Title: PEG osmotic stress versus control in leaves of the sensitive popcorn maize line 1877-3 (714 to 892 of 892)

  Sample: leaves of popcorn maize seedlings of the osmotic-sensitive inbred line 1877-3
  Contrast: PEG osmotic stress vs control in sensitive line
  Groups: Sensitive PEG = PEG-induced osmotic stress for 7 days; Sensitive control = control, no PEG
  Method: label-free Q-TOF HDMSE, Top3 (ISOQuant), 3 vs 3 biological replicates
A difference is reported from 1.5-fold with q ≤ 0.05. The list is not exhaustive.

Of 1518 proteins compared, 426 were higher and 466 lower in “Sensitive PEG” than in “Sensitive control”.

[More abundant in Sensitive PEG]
LOC100285257 (60S ribosomal protein L27a-2): 1.7x, q=0.0004; LOC100282385 (Ubiquitin carboxyl-terminal hydrolase): 1.7x, q=0.001; LOC100272475 (Eukaryotic translation initiation factor 3 subunit C): 1.7x, q=0.004; LOC101027258 (60S ribosomal protein L3): 1.7x, q=0.0006; LOC100381530 (T-complex protein 1 subunit delta): 1.7x, q=0.0005; LOC103626016 (threonine--tRNA ligase): 1.7x, q=0.002; LOC100501537 (Imidazole glycerol phosphate synthase hisHF): 1.7x, q=0.001; LOC100217157 (protein-synthesizing GTPase): 1.7x, q=0.0005; LOC103641409 (Beta-glucosidase 17): 1.7x, q=0.04; A0A804LD11 (Ubiquitin-like domain-containing protein): 1.7x, q=0.003; ZEAMMB73_Zm00001d045450 (3-phosphoshikimate 1-carboxyvinyltransferase): 1.7x, q=0.001; LOC100273137 (Protein MEMO1): 1.7x, q=0.001; STM1 (Stomatin-like protein): 1.7x, q=0.01; EF1-A (Elongation factor 1-alpha): 1.7x, q=0.0004; ZEAMMB73_Zm00001d002899 (Peroxidase): 1.7x, q=0.002; LOC100282100 (26S protease regulatory subunit S10B): 1.7x, q=0.02; LOC542420 (Calmodulin): 1.7x, q=0.009; LOC100281806 (Heat shock cognate 70 kDa protein 2): 1.7x, q=0.0005; LOC100283101 (60S ribosomal protein L18a): 1.7x, q=0.005; A0A804LD34 (Small ribosomal subunit protein uS2): 1.7x, q=0.0006; LOC100274281 (RNA helicase): 1.7x, q=0.003; ZEAMMB73_Zm00001d012546 (Proteasome subunit alpha type): 1.6x, q=0.004; rf1-C1-g4 (CCT-beta): 1.6x, q=0.001.
LOC100285887 (L-ascorbate peroxidase): 1.6x, q=0.0009; LOC103646667 (Tr-type G domain-containing protein): 1.6x, q=0.006; LOC100383086 (Ubiquitin carboxyl-terminal hydrolase): 1.6x, q=0.006; ZEAMMB73_Zm00001d002781 (RNA recognition water-stress protein1): 1.6x, q=0.006; LOC100276029 (Succinate dehydrogenase10): 1.6x, q=0.001; RPP2A (Large ribosomal subunit protein P2A): 1.6x, q=0.009; LOC100284808 (40S ribosomal protein S26): 1.6x, q=0.01; LOC100283738 (Hsp70-interacting protein N-terminal domain-containing protein): 1.6x, q=0.03; ZEAMMB73_Zm00001d052651 (Xyloglucan endotransglucosylase/hydrolase): 1.6x, q=0.004; LOC100274119 (Aspartate aminotransferase): 1.6x, q=0.0004; A0A804QI47 (4-alpha-glucanotransferase): 1.6x, q=0.002; LOC100272855 (T-complex protein 1 subunit eta): 1.6x, q=0.003; LOC103640907 (Alanine--tRNA ligase): 1.6x, q=0.0005; LOC100191657 (Isocitrate dehydrogenase): 1.6x, q=0.007; LOC100273881 (Dolichyl-diphosphooligosaccharide--protein glycosyltransferase subunit 2): 1.6x, q=0.04; LOC100191977 (Argininosuccinate lyase): 1.6x, q=0.003; LOC100193826 (hydroxyacylglutathione hydrolase): 1.6x, q=0.02; LOC100283933 (dTMP kinase): 1.6x, q=0.005; LOC100194128 (Xylose isomerase): 1.6x, q=0.004; LOC103646611 (Xanthoxin dehydrogenase): 1.6x, q=0.004; LOC100381801 (Acetolactate synthase small subunit 1 chloroplastic): 1.6x, q=0.01; LOC100272711 (rRNA N-glycosylase): 1.6x, q=0.03; LOC100192468 (quinol--cytochrome-c reductase): 1.6x, q=0.003.
LOC100283280 (phosphopyruvate hydratase): 1.6x, q=0.02; LOC100194338 (Citrate synthase): 1.6x, q=0.003; LOC542379 (4-hydroxy-tetrahydrodipicolinate synthase): 1.6x, q=0.006; LOC100273717 (RNA helicase): 1.6x, q=0.01; LOC100216924 (Cytochrome b5): 1.6x, q=0.03; LOC100193503 (RNA helicase): 1.6x, q=0.01; LOC100284700 (PCI domain-containing protein): 1.6x, q=0.004; LOC100272402 (proline--tRNA ligase): 1.6x, q=0.002; LOC100501719 (Dihydrolipoyl dehydrogenase): 1.6x, q=0.004; LOC103639168 (ABC transporter E family member 2): 1.6x, q=0.01; LOC542414 (4-hydroxy-7-methoxy-3-oxo-3,4-dihydro-2H-1,4-benzoxazin-2-yl glucosidebeta-D-glucosidase): 1.6x, q=0.003; ZEAMMB73_Zm00001d002105 (V-type proton ATPase subunit D): 1.6x, q=0.01; PURA (Adenylosuccinate synthetase_ chloroplastic): 1.5x, q=0.001; LOC100037812 (Aldose reductase): 1.5x, q=0.02; LOC100193447 (UDP-glucuronate decarboxylase): 1.5x, q=0.03; LOC100216841 (Ribosomal protein L19): 1.5x, q=0.007; ZEAMMB73_Zm00001d044271 (Protein ROOT HAIR DEFECTIVE 3 homolog): 1.5x, q=0.02; ZEAMMB73_Zm00001d003817 (1_4-alpha-glucan branching enzyme): 1.5x, q=0.008; LOC100272336 (Tubulin beta chain): 1.5x, q=0.001; ZEAMMB73_Zm00001d012027 (Dynamin-related protein 3A): 1.5x, q=0.04; LOC100282862 (30S ribosomal protein S4_ chloroplastic): 1.5x, q=0.01; FPS (Farnesyl pyrophosphate synthase): 1.5x, q=0.02; LOC103653801 (Adenosine kinase): 1.5x, q=0.001.

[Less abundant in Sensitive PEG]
LOC100284103 (Pyruvate dehydrogenase E1 component subunit beta): 2x, q=0.0001; A0A804NUH1 (Acireductone dioxygenase): 2x, q=0.002; A0A804M3C3 (RTR1-type domain-containing protein): 2x, q=0.0009; ZEAMMB73_Zm00001d053580 (Acetyltransferase component of pyruvate dehydrogenase complex): 2x, q=0.0002; LOC100193000 (Triosephosphate isomerase_ chloroplastic): 2x, q=0.0003; LOC100281588 (Purple acid phosphatase): 2x, q=0.002; LOC100273624 (Tropinone reductase-like protein): 2x, q=0.006; A0A804QMV1 (ATP synthase subunit beta): 2x, q=4e-05; LOC100284078 (Plastid-lipid-associated protein 2): 2x, q=0.003; LOC100274607 (Beta-galactosidase): 2x, q=0.002; LOC118473606 (Peptidase S9 prolyl oligopeptidase catalytic domain-containing protein): 2x, q=0.006; LOC100191418 (Putative beta-D-xylosidase 7): 1.9x, q=0.0005; ZEAMMB73_Zm00001d051563 (ornithine carbamoyltransferase): 1.9x, q=0.0007; ZEAMMB73_Zm00001d049351 (3-hydroxyacyl-[acyl-carrier-protein] dehydratase): 1.9x, q=0.0002; ccoaomt1 (caffeoyl-CoA O-methyltransferase): 1.9x, q=0.0007; LOC100193636 (Acetyl-CoA carboxylase): 1.9x, q=0.005; LOC100277743 (Triacylglycerol lipase-like 1): 1.9x, q=0.0006; LOC100274222 (Ubiquitin receptor RAD23): 1.9x, q=0.004; cl2-1 (Legumin-like protein): 1.9x, q=0.0006; LOC100282864 (Copper chaperone): 1.9x, q=0.008; LOC100283215 (14-3-3 domain-containing protein): 1.9x, q=0.003.
GST4 (Glutathione S-transferase 4): 1.9x, q=0.007; LOC100279948 (Beta-galactosidase): 1.9x, q=0.0003; A0A804MVU9 (phosphoribosylformylglycinamidine cyclo-ligase): 1.9x, q=0.0006; ZEAMMB73_Zm00001d035095 (Calmodulin): 1.9x, q=0.0003; LOC100283031 (3-ketoacyl-CoA synthase): 1.9x, q=0.003; LOC103642217 (Uncharacterized protein): 1.9x, q=0.0007; LOC100273263 (cinnamyl-alcohol dehydrogenase): 1.9x, q=0.002; LOC100274264 (Malate dehydrogenase): 1.9x, q=0.0001; ZEAMMB73_Zm00001d052809 (Heat shock protein 90-5 chloroplastic): 1.8x, q=0.0005; LOC100193813 (Nuclear transport factor 2 (NTF2) family protein with RNA binding (RRM-RBD-RNP motifs) domain): 1.8x, q=0.001; LOC103634566 (ATP-dependent Clp protease proteolytic subunit): 1.8x, q=0.01; LOC100384187 (AP-2 complex subunit alpha): 1.8x, q=0.001; Bx8 (DIMBOA UDP-glucosyltransferase BX8): 1.8x, q=0.002; A0A804R572 (peptidylprolyl isomerase): 1.8x, q=0.02; LOC100191900 (Glyceraldehyde-3-phosphate dehydrogenase): 1.8x, q=0.0007; LOC100280933 (Subtilisin-chymotrypsin inhibitor CI-1B): 1.8x, q=0.002; LOC100284489 (uracil phosphoribosyltransferase): 1.8x, q=0.003; A0A804M6P4 (RNA helicase): 1.8x, q=0.01; LOC100284721 (3-N-debenzoyl-2-deoxytaxol N-benzoyltransferase): 1.8x, q=0.006; LOC100191560 (ATP-dependent zinc metalloprotease FTSH 6 chloroplastic): 1.8x, q=0.002; LOC100284247 (Putative mitochondrial-processing peptidase subunit alpha-2 chloroplastic/mitochondrial): 1.8x, q=0.0004.
LOC100273428 (Malate dehydrogenase): 1.7x, q=0.0006; THI1-2 (Thiamine thiazole synthase 2, chloroplastic): 1.7x, q=0.0005; LOC100383563 (glycerophosphodiester phosphodiesterase): 1.7x, q=0.01; LOC100192890 (transaldolase): 1.7x, q=0.003; LOC100280276 (CN hydrolase domain-containing protein): 1.7x, q=0.004; LOC100193344 (Ras-related protein ARA-4): 1.7x, q=0.01; ZEAMMB73_Zm00001d024281 (Polyamine oxidase1): 1.7x, q=7e-05; LOC100272373 (Serine carboxypeptidase-like 45): 1.7x, q=0.002; LOC100382145 (Armadillo-like repeats domain-containing protein): 1.7x, q=0.003; GLG1 (Glucose-1-phosphate adenylyltransferase): 1.7x, q=0.0004; LOC100217047 (Ras-related protein RABB1a): 1.7x, q=0.0008; LOC100283445 (LL-diaminopimelate aminotransferase): 1.7x, q=0.0001; GDH1 (Glutamate dehydrogenase): 1.7x, q=0.003; A0A804ND19 (4-coumarate--CoA ligase): 1.7x, q=0.009; A0A804P8K4 (C-CAP/cofactor C-like domain-containing protein): 1.7x, q=0.007; ZEAMMB73_Zm00001d024966 (Multisynthetase complex auxiliary component p43): 1.7x, q=0.005; LOC107548102 (Peroxidase): 1.7x, q=0.02; LOC100282847 (UDP-glucose 6-dehydrogenase): 1.7x, q=0.0001; LOC100273476 (X8 domain-containing protein): 1.7x, q=0.004; LOC541705 (Pyruvate dehydrogenase E1 component subunit beta): 1.7x, q=0.009; LOC541700 (6-phosphogluconate dehydrogenase_ decarboxylating): 1.7x, q=0.002.
ZEAMMB73_Zm00001d032224 (Dihydrolipoamide acetyltransferase component of pyruvate dehydrogenase complex): 1.7x, q=0.0009; LOC100272979 (3-dehydroquinate synthase): 1.7x, q=0.01; LOC100274506 (3-oxoacyl-[acyl-carrier-protein] reductase): 1.7x, q=0.02; LOC100191390 (beta-glucosidase): 1.7x, q=0.0004; RAB2A (Ras-related protein Rab-2-A): 1.6x, q=0.003; LOC100192989 (Ras-related protein ARA-3): 1.6x, q=0.01; LOC100280344 (Agmatine deiminase): 1.6x, q=0.009; LOC100276369 (Aspartate aminotransferase): 1.6x, q=0.003; LOC542476 (L-ascorbate peroxidase): 1.6x, q=0.0008; LOC100286306 (Vacuolar proton pump subunit B): 1.6x, q=0.0003; LOC100284565 (Stem 28 kDa glycoprotein): 1.6x, q=0.02; LOC100283397 (threonine synthase): 1.6x, q=0.003; LOC100501585 (monodehydroascorbate reductase (NADH)): 1.6x, q=0.001; LOC100280467 (Putative voltage-gated potassium channel subunit beta): 1.6x, q=0.0005; LOC100194029 (NAD(P)-binding Rossmann-fold superfamily protein): 1.6x, q=0.004; LOC100280296 (glucose-6-phosphate 1-epimerase): 1.6x, q=0.001; LOC100281346 (Protein kinase domain-containing protein): 1.6x, q=0.006; LOC100281070 (Glycosyltransferase): 1.6x, q=0.002; LOC103635636 (40S ribosomal protein S12): 1.6x, q=0.001; LOC100192485 (Fumarylacetoacetase): 1.6x, q=0.01; LOC100273202 (Carboxypeptidase): 1.6x, q=0.005.
LOC100286087 (Isoamyl acetate-hydrolyzing esterase): 1.6x, q=0.002; LOC100283531 (NADPH-protochlorophyllide oxidoreductase): 1.6x, q=0.05; LOC103643291 (14-3-3-like protein): 1.6x, q=0.001; ZEAMMB73_Zm00001d004171 (transketolase): 1.6x, q=0.004; ZEAMMB73_Zm00001d018639 (alanine transaminase): 1.6x, q=0.006; LOC100280729 (Fasciclin-like arabinogalactan protein 2): 1.6x, q=0.0009; LOC542185 (Chaperonin 60 subunit beta 2 chloroplastic): 1.6x, q=0.0005; LOC100282236 (4-aminobutyrate--pyruvate transaminase): 1.6x, q=0.004; LOC100382120 (monodehydroascorbate reductase (NADH)): 1.6x, q=0.04; ZEAMMB73_Zm00001d003894 (Double Clp-N motif-containing P-loop nucleoside triphosphate hydrolase superfamily protein): 1.5x, q=0.001; LOC100274288 (Beta-glucosidase 44): 1.5x, q=0.006; LOC100381624 (Phosphoglycerate kinase): 1.5x, q=0.002; LOC541714 (5-methyltetrahydropteroyltriglutamate--homocysteine S-methyltransferase): 1.5x, q=0.003; LOC100279855 (HP domain-containing protein): 1.5x, q=0.002; LOC100279923 (NADPH--cytochrome P450 reductase): 1.5x, q=0.004; LOC100191932 (Alanine racemase N-terminal domain-containing protein): 1.5x, q=0.006; LOC100273952 (Peptidase C1A papain C-terminal domain-containing protein): 1.5x, q=0.01; LOC100272828 (Nucleic acid-binding OB-fold-like protein): 1.5x, q=0.02; LOC542631 (glutathione transferase): 1.5x, q=0.01; LOC100283288 (3-dehydroquinate synthase): 1.5x, q=0.02; LOC100191322 (Electron transfer flavoprotein subunit alpha): 1.5x, q=0.009.
LOC103641822 (Polyadenylate-binding protein): 1.5x, q=0.02; LOC100284513 (Estradiol 17-beta-dehydrogenase 8): 1.5x, q=0.006; GRF1 (14-3-3-like protein GF14-6): 1.5x, q=0.001; ZEAMMB73_Zm00001d050344 (Callose synthase 7): 1.5x, q=0.03; LOC542748 (Thioesterase family protein_ mRNA): 1.5x, q=0.006.